Title: Sus scrofa Ras responsive element binding protein 1 (RREB1) [F1RW79]

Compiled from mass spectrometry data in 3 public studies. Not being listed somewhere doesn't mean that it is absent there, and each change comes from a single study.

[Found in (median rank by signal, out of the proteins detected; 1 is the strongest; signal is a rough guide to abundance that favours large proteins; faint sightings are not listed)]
  pancreas; no. 2700 of 6000 (1 study)
  granulosa cells; no. 2900 of 4300 (1 study)
  pancreatic ductal organoids; no. 4900 of 8300 (1 study)